# TBCA Tubulin-specific chaperone A in Gallus gallus [F1NVH2]

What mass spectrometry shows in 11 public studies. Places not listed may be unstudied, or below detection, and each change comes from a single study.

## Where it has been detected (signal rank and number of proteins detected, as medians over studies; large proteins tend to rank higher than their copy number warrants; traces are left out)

• midbrain — rank 660 of 5800 (1 study)
• brain — rank 710 of 6300 (1 study)
• liver — rank 630 of 3300 (2 studies, 610 to 650)
• chondrogenic micromass culture — rank 880 of 5900 (1 study)
• blood plasma — rank 330 of 660 (1 study)
• DT40 cells — rank 1700 of 6100 (1 study)
• embryonic fibroblasts — rank 1100 of 2300 (1 study)
• bursa of Fabricius (Gallus gallus with Reticuloendotheliosis virus) — rank 3300 of 5600 (1 study)

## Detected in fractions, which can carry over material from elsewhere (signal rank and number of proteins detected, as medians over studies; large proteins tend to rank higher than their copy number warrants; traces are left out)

• DT40 cells, chromatin — rank 1600 of 5700 (1 study)

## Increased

• chondrogenic micromass cultures from chicken embryonic limb bud chondroprogenitor cells; day 15 vs day 1 of chondrogenic culture: 2.1-fold (n=3)

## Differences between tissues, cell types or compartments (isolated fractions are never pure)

• Gallus gallus embryo cells; migrasomes (trypsin) vs cell body: 1.3-fold lower (n=2)